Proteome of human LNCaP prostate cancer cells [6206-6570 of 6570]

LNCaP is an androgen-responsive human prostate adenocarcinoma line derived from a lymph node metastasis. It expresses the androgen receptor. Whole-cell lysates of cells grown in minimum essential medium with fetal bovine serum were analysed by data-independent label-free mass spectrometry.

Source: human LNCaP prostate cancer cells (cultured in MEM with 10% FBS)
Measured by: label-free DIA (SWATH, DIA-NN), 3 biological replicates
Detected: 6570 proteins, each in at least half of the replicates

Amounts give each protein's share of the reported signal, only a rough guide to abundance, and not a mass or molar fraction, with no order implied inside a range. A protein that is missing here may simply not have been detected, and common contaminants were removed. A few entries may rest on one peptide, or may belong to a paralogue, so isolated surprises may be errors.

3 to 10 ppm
ABCC3
ABCC4
ACTR3B
ACTR6
AFTPH
AGTPBP1
ANKIB1
AP4E1
AP5M1
AP5Z1
APOE
ARHGAP10
ARHGEF10L
ASB3
ATF1
ATF7IP
ATP13A3
AURKA
AVEN
AXL
BCAR3
BLTP3A
BRD1
BTBD2
BTN2A1
C11orf52
C1orf43
C3
CADM4
CADPS2
CAPS
CASZ1
CCDC97
CD99
CDC25C
CDK13
CDK18
CDK5RAP2
CDKN2A
CENPL
CHAF1B
CLK4
CLN3
CMIP
CMPK2
COLEC12
COMMD8
CPE
CPEB3
CREB3L4
CROCC
CTDSPL
CYLD
DAAM1
DCUN1D3
DDHD1
DDX11L8
DENND4B
DHRS3
DICER1
DIRAS1
DIS3L
DNA2
DSEL
DXO
EEF1AKMT2
ENTR1
EPHA3
ERCC5
ESRRB/ESRRA
ESS2
EVI5
EVI5L
FADS3
FAM110B
FAM118A
FAM83D
FARP1
FBXL15
FBXO45
FCHSD2
FKBPL
HABP4
HDAC4
HDAC7
HERC5
HLA-B
HMGCR
HSPA12A
HYPK
ICOSLG
IFIT2
IFIT5
IFT140
IFT52
IFT56
ILRUN
IRS2
ISG20L2
ITM2C
ITPRIP
JMJD1C
KCNMA1
KCTD15
KHDC4
KLHL11
L3HYPDH
LDLRAP1
LPAR2
LPIN3
LRP10
LZTR1
MAF1
MAP3K5
MAP3K7
MAP4K2
MAP4K3
MAPK7
MARF1
MBD4
MED8
METAP1D
MFSD3
MGLL
MIB1
MIS18A
MPP2
MRS2
MSANTD2
NEBL
NMNAT3
NOTCH2
NUDT4B
NUSAP1
OSBP2
PAK1
PARD3
PASK
PBX2
PDLIM2
PEX2
PGM2L1
PIAS1
PIK3C2B
PIK3CA
PIP4P2
PLCD3
PLXNA2
PLXNB1
POLR3H
POMT2
PPM1E
PPP1R12C
PPP2R5B
PPP3CB
PRKAB2
PRKCZ
PRKD2
PRR12
PSEN2
PSG4
PSMC3IP
PYROXD2
R3HDM2
RAB11FIP5
RAB3IP
RABGAP1L
RAI1
RAP1GAP
RB1CC1
RBL2
RBP7
RC3H2
RFX3
RGS3
RILP
RNFT1
RNPC3
ROR1
RP9
RPAP2
RWDD2A
SAMD4B
SELENOM
SELENOS
SH3BP5L
SH3KBP1
SHKBP1
SIAH2/SIAH1
SIVA1
SLC12A6
SLC15A4
SLC19A1
SMUG1
SMURF2
SNX13
SNX14
SNX33
SORT1
SPATA33
SPHK2
SPINDOC
SRGAP1
ST7
STARD5
STON2
TACC3
TADA2B
TAF8
TANK
TBC1D2
TBC1D8
TDRD7
TENT2
TEX30
TFDP1
TJAP1
TLE1
TMCO3
TMEM185B
TMEM259
TMEM63A
TMOD2
TNFAIP8
TNK1
TONSL
TOPBP1
TPST2
TRPS1
TSC22D4
TSPAN6
TSPAN9
TUBA1A
TWNK
TWSG1
UBE2J1
UGGT2
ULK1
UNC93B1
VRK3
WDFY3
WDR19
WDR76
WLS
ZBTB4
ZBTB43
ZBTB7B
ZFAND6
ZFC3H1
ZHX3
ZNF121
ZNF316
ZNF512B
ZNF813/ZNF525
ZNHIT6
ZNRF2

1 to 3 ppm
ACKR3
ADH7
ANKRD49
AP5B1
APAF1
APOBEC3B
ARSK
BBS7
BRMS1
C1orf174
C6orf136
CALCOCO1
CDCA8
CDK11A
CDK6
CEP104
CEP250
CEP55
CFAP418
CHIC2
CNNM2
CORO1A
CRYM
CSAD
CTCF
DCAF4
DYNC2I2
EFNA1
ELP4
EPDR1
FHL3
FKBP7
FRY
GRAMD2B
GTPBP2
HACE1
HDAC8
IFNGR1
INPP4A
IRS1
ITM2B
KDM3A
KIFC3
LMF1
MACO1
MAD2L1BP
MAP3K6
MIF4GD
MMP15
MSL2
MT-CO3
MTMR10
NAA40
NABP1
NCOA7
NDE1
NDFIP2
NEDD4
NFAT5
NHEJ1
PAGE1
PDE4D
PEX13
PHF23
PIK3R3
PJA2
PLEKHA8
PLEKHH3
PLP2
POLE2
PRXL2C
PXK
RAET1L/RAET1G/ULBP2
RAPGEF1
RELL1
RIPK4
RMDN2
RNASEL
SBF2
SEMA4B
SENP2
SIPA1
SIPA1L3
SLC25A28
SLC26A2
SLC50A1
SNX19
SRGAP3
STARD13
STAT5A
STN1
STON1
TAF3
TASOR2
TECPR2
THBS1
TRAF7
TRPC4AP
TTC39A
UGT8
USP40
WRAP73
ZFP62
ZNF385A
ZNF654

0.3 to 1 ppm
IGSF3
SLC25A38
SLC36A1
ZG16B